**Lysine lactylation sites in mouse cerebral cortex after controlled cortical impact versus sham surgery**

Controlled cortical impact is a widely used mouse model of traumatic brain injury, in which a piston strikes the exposed cortex, and sham animals receive the same surgery without the impact. Lysine lactylation is a protein modification that uses lactate, a product of glycolysis that builds up in brain tissue after injury. Cortical proteins were digested, and lactylated peptides were enriched with a pan anti-lactyl-lysine antibody and quantified without labels on a timsTOF instrument.

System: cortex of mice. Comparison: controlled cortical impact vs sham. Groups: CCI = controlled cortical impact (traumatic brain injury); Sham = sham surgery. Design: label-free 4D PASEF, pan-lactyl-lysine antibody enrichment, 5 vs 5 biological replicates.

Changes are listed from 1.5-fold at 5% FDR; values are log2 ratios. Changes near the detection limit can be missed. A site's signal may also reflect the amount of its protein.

Of 1198 lactylation sites tested, 8 were higher and 11 lower in “CCI” than in “Sham”.

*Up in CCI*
- Pyruvate kinase PKM (Pkm K89) [P52480] [+1.3, 5/5 agree]
- Chromobox protein homolog 3 (Cbx3 K21) [P23198] [+1.3, 5/5 agree]
- Small acidic protein (Smap K62) [Q9R0P4] [+0.9, 5/5 agree]
- NADH dehydrogenase [ubiquinone] 1 alpha subcomplex subunit 10, mitochondrial (Ndufa10 K181) [Q99LC3] [+0.8, 2/2 agree]
- Elongation factor Tu, mitochondrial (Tufm K286) [Q8BFR5] [+0.7, 3/3 agree]
- 3-ketoacyl-CoA thiolase, mitochondrial (Acaa2 K214) [Q8BWT1] [+0.6, 5/5 agree]
- Cysteine and glycine-rich protein 1 (Csrp1 K108) [P97315] [+0.6, 4/4 agree]
- Microtubule-associated protein 2 (Map2 K679) [P20357] [+0.6, 3/3 agree]

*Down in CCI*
- ATP synthase F(1) complex subunit alpha, mitochondrial (Atp5f1a K230) [Q03265] [-3.4, 3/3 agree]
- Alpha-synuclein (Snca K60) [O55042] [-3.0, 2/2 agree]
- Gamma-synuclein (Sncg K23) [Q9Z0F7] [-2.6, 4/4 agree]
- Fructose-bisphosphate aldolase C (Aldoc K42) [P05063] [-1.9, 5/5 agree]
- 14-3-3 protein zeta/delta (Ywhaz K49) [P63101] [-1.1, 3/3 agree]
- Cytochrome b-c1 complex subunit 2, mitochondrial (Uqcrc2 K162) [Q9DB77] [-1.0, 3/3 agree]
- V-type proton ATPase subunit E 1 (Atp6v1e1 K69) [P50518] [-0.9, 5/5 agree]
- Non-selective voltage-gated ion channel VDAC3 (Vdac3 K163) [Q60931] [-0.9, 4/4 agree]
- Peptidyl-prolyl cis-trans isomerase A (Ppia K133) [P17742] [-0.8, 5/5 agree]
- Histone H1.4 (H1-4 K90) [P43274] [-0.8, 3/3 agree]
- NADH dehydrogenase [ubiquinone] 1 beta subcomplex subunit 1 (Ndufb1 K40) [P0DN34] [-0.7, 3/3 agree]

Most of the sites that fall after injury sit on neuronal and energy-metabolism proteins, including alpha- and gamma-synuclein, brain aldolase C and subunits of ATP synthase and respiratory complexes I and III. Sites that rise include Pkm K89 and the heterochromatin protein Cbx3 K21. Injured cortex loses neurons and gains glial and immune cells, so some of these site changes may reflect shifts in cell composition and protein amount rather than in the extent of lactylation.